PDHB – Pyruvate dehydrogenase E1 component subunit beta, Cavia porcellus [H0V8F0]

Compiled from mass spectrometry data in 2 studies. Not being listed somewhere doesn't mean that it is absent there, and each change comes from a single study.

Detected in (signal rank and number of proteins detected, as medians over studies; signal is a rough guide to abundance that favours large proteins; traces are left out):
• cochlea [no. 310 of 1300 (1 study)]
• sclera [no. 1000 of 6100 (1 study)]
• choroid [no. 1100 of 6700 (1 study)]
• retina [no. 1200 of 6600 (1 study)]